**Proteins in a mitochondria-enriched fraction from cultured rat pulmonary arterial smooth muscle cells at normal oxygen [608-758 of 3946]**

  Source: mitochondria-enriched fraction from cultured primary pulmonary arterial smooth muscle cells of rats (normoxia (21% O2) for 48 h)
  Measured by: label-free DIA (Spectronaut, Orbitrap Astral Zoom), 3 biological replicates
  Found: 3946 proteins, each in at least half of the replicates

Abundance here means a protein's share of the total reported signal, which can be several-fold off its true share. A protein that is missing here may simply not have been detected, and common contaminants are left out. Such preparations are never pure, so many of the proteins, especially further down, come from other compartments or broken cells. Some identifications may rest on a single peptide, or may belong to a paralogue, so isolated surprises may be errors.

{"Rank": 608, "Gene name": "Gnai3", "Protein name": "Guanine nucleotide-binding protein G(i) subunit alpha-3", "Abundance (%)": 0.031}
{"Rank": 609, "Gene name": "Cpt2", "Protein name": "Carnitine O-palmitoyltransferase 2, mitochondrial", "Abundance (%)": 0.031}
{"Rank": 610, "Gene name": "Ap2s1", "Protein name": "AP-2 complex subunit sigma", "Abundance (%)": 0.031}
{"Rank": 611, "Gene name": "Cav2", "Protein name": "Caveolin-2", "Abundance (%)": 0.031}
{"Rank": 612, "Gene name": "Nt5dc2", "Protein name": "5'-nucleotidase domain-containing protein 2", "Abundance (%)": 0.031}
{"Rank": 613, "Gene name": "Dus3l", "Protein name": "tRNA-dihydrouridine(47) synthase [NAD(P)(+)]-like", "Abundance (%)": 0.031}
{"Rank": 614, "Gene name": "Cox7b", "Protein name": "Cytochrome c oxidase subunit 7B, mitochondrial", "Abundance (%)": 0.03}
{"Rank": 615, "Gene name": "Rpl28", "Protein name": "Large ribosomal subunit protein eL28", "Abundance (%)": 0.03}
{"Rank": 616, "Gene name": "Mapre1", "Protein name": "Microtubule-associated protein RP/EB family member 1", "Abundance (%)": 0.03}
{"Rank": 617, "Gene name": "Fam162a", "Protein name": "Protein FAM162A", "Abundance (%)": 0.03}
{"Rank": 618, "Gene name": "Capza1", "Protein name": "F-actin-capping protein subunit alpha-1", "Abundance (%)": 0.03}
{"Rank": 619, "Gene name": "Lmf2", "Protein name": "Lipase maturation factor 2", "Abundance (%)": 0.03}
{"Rank": 620, "Gene name": "Ube2d3", "Protein name": "Ubiquitin-conjugating enzyme E2 D3", "Abundance (%)": 0.03}
{"Rank": 621, "Gene name": "Slc6a6", "Protein name": "Sodium- and chloride-dependent taurine transporter", "Abundance (%)": 0.03}
{"Rank": 622, "Gene name": "Gorasp2", "Protein name": "Golgi reassembly-stacking protein 2", "Abundance (%)": 0.03}
{"Rank": 623, "Gene name": "Ndufs6", "Protein name": "NADH dehydrogenase [ubiquinone] iron-sulfur protein 6, mitochondrial", "Abundance (%)": 0.03}
{"Rank": 624, "Gene name": "Man2a1", "Protein name": "Alpha-mannosidase 2", "Abundance (%)": 0.03}
{"Rank": 625, "Gene name": "Rplp2", "Protein name": "Large ribosomal subunit protein P2", "Abundance (%)": 0.029}
{"Rank": 626, "Gene name": "Atp5mg", "Protein name": "ATP synthase F(0) complex subunit g, mitochondrial", "Abundance (%)": 0.029}
{"Rank": 627, "Gene name": "Kpnb1", "Protein name": "Importin subunit beta-1", "Abundance (%)": 0.029}
{"Rank": 628, "Gene name": "Yipf3", "Protein name": "Protein YIPF3", "Abundance (%)": 0.029}
{"Rank": 629, "Gene name": "Txnl1", "Protein name": "Thioredoxin-like protein 1", "Abundance (%)": 0.029}
{"Rank": 630, "Gene name": "Mprip", "Protein name": "Myosin phosphatase Rho-interacting protein", "Abundance (%)": 0.029}
{"Rank": 631, "Gene name": "Mb", "Protein name": "Myoglobin", "Abundance (%)": 0.029}
{"Rank": 632, "Gene name": "Dhrs4", "Protein name": "Dehydrogenase/reductase SDR family member 4", "Abundance (%)": 0.029}
{"Rank": 633, "Gene name": "Ywhab", "Protein name": "14-3-3 protein beta/alpha", "Abundance (%)": 0.029}
{"Rank": 634, "Gene name": "Cdc42", "Protein name": "Cell division control protein 42 homolog", "Abundance (%)": 0.029}
{"Rank": 635, "Gene name": "Tars1", "Protein name": "Threonine--tRNA ligase 1, cytoplasmic", "Abundance (%)": 0.029}
{"Rank": 636, "Gene name": "Rpl37a", "Protein name": "Large ribosomal subunit protein eL43", "Abundance (%)": 0.029}
{"Rank": 637, "Gene name": "Casq2", "Protein name": "Calsequestrin-2", "Abundance (%)": 0.028}
{"Rank": 638, "Gene name": "Ldhb", "Protein name": "L-lactate dehydrogenase B chain", "Abundance (%)": 0.028}
{"Rank": 639, "Gene name": "Ykt6", "Protein name": "Synaptobrevin homolog YKT6", "Abundance (%)": 0.028}
{"Rank": 640, "Gene name": "Myl11", "Protein name": "Myosin regulatory light chain 11", "Abundance (%)": 0.028}
{"Rank": 641, "Gene name": "Acaa1b/Acaa1a", "Protein name": "3-ketoacyl-CoA thiolase B, peroxisomal", "Abundance (%)": 0.028}
{"Rank": 642, "Gene name": "Eno3", "Protein name": "Beta-enolase", "Abundance (%)": 0.028}
{"Rank": 643, "Gene name": "Psmd13", "Protein name": "26S proteasome non-ATPase regulatory subunit 13", "Abundance (%)": 0.028}
{"Rank": 644, "Gene name": "RT1-Aw2", "Protein name": "Class I histocompatibility antigen, Non-RT1.A alpha-1 chain", "Abundance (%)": 0.028}
{"Rank": 645, "Gene name": "Tpm3", "Protein name": "Tropomyosin alpha-3 chain", "Abundance (%)": 0.028}
{"Rank": 646, "Gene name": "Plscr3", "Protein name": "Phospholipid scramblase 3", "Abundance (%)": 0.028}
{"Rank": 647, "Gene name": "Cisd1", "Protein name": "CDGSH iron-sulfur domain-containing protein 1", "Abundance (%)": 0.028}
{"Rank": 648, "Gene name": "Lamtor1", "Protein name": "Ragulator complex protein LAMTOR1", "Abundance (%)": 0.028}
{"Rank": 649, "Gene name": "Rpl27a", "Protein name": "Large ribosomal subunit protein uL15", "Abundance (%)": 0.028}
{"Rank": 650, "Gene name": "Parva", "Protein name": "Alpha-parvin", "Abundance (%)": 0.028}
{"Rank": 651, "Gene name": "Tex261", "Protein name": "Protein TEX261", "Abundance (%)": 0.028}
{"Rank": 652, "Gene name": "Slc44a2", "Protein name": "Choline transporter-like protein 2", "Abundance (%)": 0.028}
{"Rank": 653, "Gene name": "Pmpcb", "Protein name": "Mitochondrial-processing peptidase subunit beta", "Abundance (%)": 0.028}
{"Rank": 654, "Gene name": "Antxr1", "Protein name": "Anthrax toxin receptor 1", "Abundance (%)": 0.028}
{"Rank": 655, "Gene name": "Acsf2", "Protein name": "Medium-chain acyl-CoA ligase ACSF2, mitochondrial", "Abundance (%)": 0.027}
{"Rank": 656, "Gene name": "Pon2", "Protein name": "Serum paraoxonase/arylesterase 2", "Abundance (%)": 0.027}
{"Rank": 657, "Gene name": "Mrc2", "Protein name": "C-type mannose receptor 2", "Abundance (%)": 0.027}
{"Rank": 658, "Gene name": "Clic4", "Protein name": "Chloride intracellular channel protein 4", "Abundance (%)": 0.027}
{"Rank": 659, "Gene name": "Prdx6", "Protein name": "Peroxiredoxin-6", "Abundance (%)": 0.027}
{"Rank": 660, "Gene name": "Ech1", "Protein name": "Delta(3,5)-Delta(2,4)-dienoyl-CoA isomerase, mitochondrial", "Abundance (%)": 0.027}
{"Rank": 661, "Gene name": "Acsl5", "Protein name": "Long-chain-fatty-acid--CoA ligase 5", "Abundance (%)": 0.027}
{"Rank": 662, "Gene name": "Tubb4b", "Protein name": "Tubulin beta-4B chain", "Abundance (%)": 0.027}
{"Rank": 663, "Gene name": "Eci2", "Protein name": "Enoyl-CoA delta isomerase 2", "Abundance (%)": 0.027}
{"Rank": 664, "Gene name": "Acads", "Protein name": "Short-chain specific acyl-CoA dehydrogenase, mitochondrial", "Abundance (%)": 0.027}
{"Rank": 665, "Gene name": "Txndc12", "Protein name": "Thioredoxin domain-containing protein 12", "Abundance (%)": 0.027}
{"Rank": 666, "Gene name": "Sdhd", "Protein name": "Succinate dehydrogenase [ubiquinone] cytochrome b small subunit, mitochondrial", "Abundance (%)": 0.027}
{"Rank": 667, "Gene name": "Capn2", "Protein name": "Calpain-2 catalytic subunit", "Abundance (%)": 0.027}
{"Rank": 668, "Gene name": "Rai14", "Protein name": "Ankycorbin", "Abundance (%)": 0.027}
{"Rank": 669, "Gene name": "Kank2", "Protein name": "KN motif and ankyrin repeat domain-containing protein 2", "Abundance (%)": 0.027}
{"Rank": 670, "Gene name": "Atp1b1", "Protein name": "Sodium/potassium-transporting ATPase subunit beta-1", "Abundance (%)": 0.027}
{"Rank": 671, "Gene name": "Sord", "Protein name": "Sorbitol dehydrogenase", "Abundance (%)": 0.027}
{"Rank": 672, "Gene name": "Slmap", "Protein name": "Sarcolemmal membrane-associated protein", "Abundance (%)": 0.027}
{"Rank": 673, "Gene name": "Cr1l", "Protein name": "Complement component receptor 1-like protein", "Abundance (%)": 0.027}
{"Rank": 674, "Gene name": "Ak1", "Protein name": "Adenylate kinase isoenzyme 1", "Abundance (%)": 0.027}
{"Rank": 675, "Gene name": "Cyp1b1", "Protein name": "Cytochrome P450 1B1", "Abundance (%)": 0.027}
{"Rank": 676, "Gene name": "Pnliprp1", "Protein name": "Inactive pancreatic lipase-related protein 1", "Abundance (%)": 0.027}
{"Rank": 677, "Gene name": "Tnnt2", "Protein name": "Troponin T, cardiac muscle", "Abundance (%)": 0.026}
{"Rank": 678, "Gene name": "Khdrbs1", "Protein name": "KH domain-containing, RNA-binding, signal transduction-associated protein 1", "Abundance (%)": 0.026}
{"Rank": 679, "Gene name": "Gstm7", "Protein name": "Glutathione S-transferase Mu 7", "Abundance (%)": 0.026}
{"Rank": 680, "Gene name": "Anxa4", "Protein name": "Annexin A4", "Abundance (%)": 0.026}
{"Rank": 681, "Gene name": "Scamp4", "Protein name": "Secretory carrier-associated membrane protein 4", "Abundance (%)": 0.026}
{"Rank": 682, "Gene name": "Camk2d", "Protein name": "Calcium/calmodulin-dependent protein kinase type II subunit delta", "Abundance (%)": 0.026}
{"Rank": 683, "Gene name": "Nsf", "Protein name": "Vesicle-fusing ATPase", "Abundance (%)": 0.026}
{"Rank": 684, "Gene name": "Fbl", "Protein name": "rRNA 2'-O-methyltransferase fibrillarin", "Abundance (%)": 0.026}
{"Rank": 685, "Gene name": "Cavin2", "Protein name": "Caveolae-associated protein 2", "Abundance (%)": 0.026}
{"Rank": 686, "Gene name": "Rala", "Protein name": "Ras-related protein Ral-A", "Abundance (%)": 0.026}
{"Rank": 687, "Gene name": "Akr1b1", "Protein name": "Aldo-keto reductase family 1 member B1", "Abundance (%)": 0.026}
{"Rank": 688, "Gene name": "Csrp3", "Protein name": "Cysteine and glycine-rich protein 3", "Abundance (%)": 0.026}
{"Rank": 689, "Gene name": "Stat3", "Protein name": "Signal transducer and activator of transcription 3", "Abundance (%)": 0.026}
{"Rank": 690, "Gene name": "Niban2", "Protein name": "Protein Niban 2", "Abundance (%)": 0.026}
{"Rank": 691, "Gene name": "Ralb", "Protein name": "Ras-related protein Ral-B", "Abundance (%)": 0.026}
{"Rank": 692, "Gene name": "Cdipt", "Protein name": "CDP-diacylglycerol--inositol 3-phosphatidyltransferase", "Abundance (%)": 0.026}
{"Rank": 693, "Gene name": "Nme2", "Protein name": "Nucleoside diphosphate kinase B", "Abundance (%)": 0.026}
{"Rank": 694, "Gene name": "Sptbn2", "Protein name": "Spectrin beta chain, non-erythrocytic 2", "Abundance (%)": 0.025}
{"Rank": 695, "Gene name": "Ilk", "Protein name": "Scaffold protein ILK", "Abundance (%)": 0.025}
{"Rank": 696, "Gene name": "Rps10", "Protein name": "Small ribosomal subunit protein eS10", "Abundance (%)": 0.025}
{"Rank": 697, "Gene name": "Gaa", "Protein name": "Lysosomal alpha-glucosidase", "Abundance (%)": 0.025}
{"Rank": 698, "Gene name": "Vars1", "Protein name": "Valine--tRNA ligase", "Abundance (%)": 0.025}
{"Rank": 699, "Gene name": "Pdlim1", "Protein name": "PDZ and LIM domain protein 1", "Abundance (%)": 0.025}
{"Rank": 700, "Gene name": "Tram1", "Protein name": "Translocating chain-associated membrane protein 1", "Abundance (%)": 0.025}
{"Rank": 701, "Gene name": "Kif5b", "Protein name": "Kinesin-1 heavy chain", "Abundance (%)": 0.025}
{"Rank": 702, "Gene name": "Rab1b", "Protein name": "Ras-related protein Rab-1B", "Abundance (%)": 0.025}
{"Rank": 703, "Gene name": "A1i3", "Protein name": "Alpha-1-inhibitor 3", "Abundance (%)": 0.025}
{"Rank": 704, "Gene name": "Cyp51a1", "Protein name": "Lanosterol 14-alpha demethylase", "Abundance (%)": 0.025}
{"Rank": 705, "Gene name": "Dhcr7", "Protein name": "7-dehydrocholesterol reductase", "Abundance (%)": 0.025}
{"Rank": 706, "Gene name": "Cand1", "Protein name": "Cullin-associated NEDD8-dissociated protein 1", "Abundance (%)": 0.025}
{"Rank": 707, "Gene name": "Acly", "Protein name": "ATP-citrate synthase", "Abundance (%)": 0.025}
{"Rank": 708, "Gene name": "Jam3", "Protein name": "Junctional adhesion molecule C", "Abundance (%)": 0.025}
{"Rank": 709, "Gene name": "Ggcx", "Protein name": "Vitamin K-dependent gamma-carboxylase", "Abundance (%)": 0.025}
{"Rank": 710, "Gene name": "Pbxip1", "Protein name": "Pre-B-cell leukemia transcription factor-interacting protein 1", "Abundance (%)": 0.024}
{"Rank": 711, "Gene name": "Arl1", "Protein name": "ADP-ribosylation factor-like protein 1", "Abundance (%)": 0.024}
{"Rank": 712, "Gene name": "Dnaja2", "Protein name": "DnaJ homolog subfamily A member 2", "Abundance (%)": 0.024}
{"Rank": 713, "Gene name": "Rps5", "Protein name": "Small ribosomal subunit protein uS7", "Abundance (%)": 0.024}
{"Rank": 714, "Gene name": "Lox", "Protein name": "Protein-lysine 6-oxidase", "Abundance (%)": 0.024}
{"Rank": 715, "Gene name": "Hsdl2", "Protein name": "Hydroxysteroid dehydrogenase-like protein 2", "Abundance (%)": 0.024}
{"Rank": 716, "Gene name": "Rpl32", "Protein name": "Large ribosomal subunit protein eL32", "Abundance (%)": 0.024}
{"Rank": 717, "Gene name": "Eif3h", "Protein name": "Eukaryotic translation initiation factor 3 subunit H", "Abundance (%)": 0.024}
{"Rank": 718, "Gene name": "Ctnnb1", "Protein name": "Catenin beta-1", "Abundance (%)": 0.024}
{"Rank": 719, "Gene name": "Litaf", "Protein name": "Lipopolysaccharide-induced tumor necrosis factor-alpha factor homolog", "Abundance (%)": 0.024}
{"Rank": 720, "Gene name": "Gpi", "Protein name": "Glucose-6-phosphate isomerase", "Abundance (%)": 0.024}
{"Rank": 721, "Gene name": "Dhtkd1", "Protein name": "2-oxoadipate dehydrogenase complex component E1", "Abundance (%)": 0.024}
{"Rank": 722, "Gene name": "Tmem123", "Protein name": "Porimin", "Abundance (%)": 0.024}
{"Rank": 723, "Gene name": "Anxa8", "Protein name": "Annexin A8", "Abundance (%)": 0.024}
{"Rank": 724, "Gene name": "Itpr1", "Protein name": "Inositol 1,4,5-trisphosphate-gated calcium channel ITPR1", "Abundance (%)": 0.024}
{"Rank": 725, "Gene name": "Acsl4", "Protein name": "Long-chain-fatty-acid--CoA ligase 4", "Abundance (%)": 0.024}
{"Rank": 726, "Gene name": "Atp5pf", "Protein name": "ATP synthase peripheral stalk subunit F6, mitochondrial", "Abundance (%)": 0.023}
{"Rank": 727, "Gene name": "Ermp1", "Protein name": "Endoplasmic reticulum metallopeptidase 1", "Abundance (%)": 0.023}
{"Rank": 728, "Gene name": "Tmem30a", "Protein name": "Cell cycle control protein 50A", "Abundance (%)": 0.023}
{"Rank": 729, "Gene name": "Fkbp1a", "Protein name": "Peptidyl-prolyl cis-trans isomerase FKBP1A", "Abundance (%)": 0.023}
{"Rank": 730, "Gene name": "Ube2v2", "Protein name": "Ubiquitin-conjugating enzyme E2 variant 2", "Abundance (%)": 0.023}
{"Rank": 731, "Gene name": "Aars1", "Protein name": "Alanine--tRNA ligase, cytoplasmic", "Abundance (%)": 0.023}
{"Rank": 732, "Gene name": "Farsa", "Protein name": "Phenylalanine--tRNA ligase alpha subunit", "Abundance (%)": 0.023}
{"Rank": 733, "Gene name": "Tmlhe", "Protein name": "Trimethyllysine dioxygenase, mitochondrial", "Abundance (%)": 0.023}
{"Rank": 734, "Gene name": "Rpl21", "Protein name": "Large ribosomal subunit protein eL21", "Abundance (%)": 0.023}
{"Rank": 735, "Gene name": "Gja1", "Protein name": "Gap junction alpha-1 protein", "Abundance (%)": 0.023}
{"Rank": 736, "Gene name": "Cavin3", "Protein name": "Caveolae-associated protein 3", "Abundance (%)": 0.023}
{"Rank": 737, "Gene name": "Copb2", "Protein name": "Coatomer subunit beta'", "Abundance (%)": 0.022}
{"Rank": 738, "Gene name": "Atic", "Protein name": "Bifunctional purine biosynthesis protein ATIC", "Abundance (%)": 0.022}
{"Rank": 739, "Gene name": "Sidt2", "Protein name": "SID1 transmembrane family member 2", "Abundance (%)": 0.022}
{"Rank": 740, "Gene name": "Cat", "Protein name": "Catalase", "Abundance (%)": 0.022}
{"Rank": 741, "Gene name": "Ybx1", "Protein name": "Y-box-binding protein 1", "Abundance (%)": 0.022}
{"Rank": 742, "Gene name": "Tmpo", "Protein name": "Lamina-associated polypeptide 2, isoform beta", "Abundance (%)": 0.022}
{"Rank": 743, "Gene name": "Yars1", "Protein name": "Tyrosine--tRNA ligase, cytoplasmic", "Abundance (%)": 0.022}
{"Rank": 744, "Gene name": "Atp5mk", "Protein name": "ATP synthase F(0) complex subunit k, mitochondrial", "Abundance (%)": 0.022}
{"Rank": 745, "Gene name": "Manf", "Protein name": "Mesencephalic astrocyte-derived neurotrophic factor", "Abundance (%)": 0.022}
{"Rank": 746, "Gene name": "Ttc3", "Protein name": "E3 ubiquitin-protein ligase TTC3", "Abundance (%)": 0.022}
{"Rank": 747, "Gene name": "Rars1", "Protein name": "Arginine--tRNA ligase, cytoplasmic", "Abundance (%)": 0.022}
{"Rank": 748, "Gene name": "Aldh4a1", "Protein name": "Delta-1-pyrroline-5-carboxylate dehydrogenase, mitochondrial", "Abundance (%)": 0.022}
{"Rank": 749, "Gene name": "Yipf4", "Protein name": "Protein YIPF4", "Abundance (%)": 0.022}
{"Rank": 750, "Gene name": "Timm44", "Protein name": "Mitochondrial import inner membrane translocase subunit TIM44", "Abundance (%)": 0.022}
{"Rank": 751, "Gene name": "Mt-co1", "Protein name": "Cytochrome c oxidase subunit 1", "Abundance (%)": 0.022}
{"Rank": 752, "Gene name": "Abcc1", "Protein name": "Multidrug resistance-associated protein 1", "Abundance (%)": 0.022}
{"Rank": 753, "Gene name": "Nptn", "Protein name": "Neuroplastin", "Abundance (%)": 0.022}
{"Rank": 754, "Gene name": "Krtcap2", "Protein name": "Dolichyl-diphosphooligosaccharide--protein glycosyltransferase subunit KCP2", "Abundance (%)": 0.022}
{"Rank": 755, "Gene name": "Psmb5", "Protein name": "Proteasome subunit beta type-5", "Abundance (%)": 0.022}
{"Rank": 756, "Gene name": "Dnm1l", "Protein name": "Dynamin-1-like protein", "Abundance (%)": 0.022}
{"Rank": 757, "Gene name": "Cel", "Protein name": "Bile salt-activated lipase", "Abundance (%)": 0.022}
{"Rank": 758, "Gene name": "Dync1li2", "Protein name": "Cytoplasmic dynein 1 light intermediate chain 2", "Abundance (%)": 0.022}